# Candida albicans Aspartate aminotransferase (AAT22) [A0A1D8PL85]

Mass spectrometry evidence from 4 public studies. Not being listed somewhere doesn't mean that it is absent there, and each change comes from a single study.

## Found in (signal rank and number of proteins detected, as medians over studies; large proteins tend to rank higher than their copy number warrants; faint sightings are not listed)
* cultured cells	rank 500 of 3600 (3 studies, 260 to 660)
* bone marrow-derived macrophages (Mus musculus with Candida albicans)	rank 2800 of 9300 (1 study)

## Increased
* Spider medium vs YNB minimal medium, in Candida albicans SC5314 cells: 1.7-fold (n=4)